**Modified nucleosides in total RNA of the hyperthermophilic archaeon Thermococcus sp. AM4**

Thermococcus sp. AM4 is a hyperthermophilic archaeon related to Thermococcus kodakarensis. Its total RNA, mostly rRNA and tRNA, was digested to nucleosides and profiled by targeted LC-MS/MS against a panel of modified nucleoside standards.

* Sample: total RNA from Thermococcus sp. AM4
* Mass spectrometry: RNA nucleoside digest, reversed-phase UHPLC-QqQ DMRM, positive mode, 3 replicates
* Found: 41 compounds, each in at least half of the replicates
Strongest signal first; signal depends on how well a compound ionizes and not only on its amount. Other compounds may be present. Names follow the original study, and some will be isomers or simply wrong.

Adenosine; 1-Methyladenosine; Guanosine; Cytidine; N6,N6-Dimethyladenosine; Uridine; N4-Acetylcytidine; 2'-O-Methylcytidine; N4-Methylcytidine; 5-Methylcytidine; 2'-O-Methylguanosine; 1-Methylinosine; N2,N2-Dimethylguanosine; 1-Methylguanosine.
2-Thiocytidine; N2-Methylguanosine; N4,N4-Dimethylcytidine; Pseudouridine; N4-Acetyl-2'-O-methylcytidine; 2'-O-Methyluridine; 5-Methyl-2-thiouridine; N2,2'-O-Dimethylguanosine; 5-Carboxycytidine; 4-Thiouridine; 2-Thiouridine; N2,7-Dimethylguanosine; 4-Demethylwyosine; 5-Methyldihydrouridine.
1-Methylpseudouridine; 3-Methyluridine; N6-Hydroxymethyladenosine; 5-Formylcytidine; 5-Carboxymethylaminomethyluridine; 3-(3-Amino-3-carboxypropyl)uridine; 1,2'-O-Dimethyladenosine; 5-Methoxyuridine; N6-Acetyladenosine; 5-Hydroxymethylcytidine; N4,N4,2'-O-Trimethylcytidine; 2'-O-Methylinosine; 2,8-Dimethyladenosine.

1-Methyladenosine ranks level with guanosine. N4-acetylcytidine, N4-methylcytidine and 2'-O-methylated nucleosides are also prominent, a pattern typical of thermophilic archaea. Ranks reflect ionization response as well as abundance and are not molar amounts.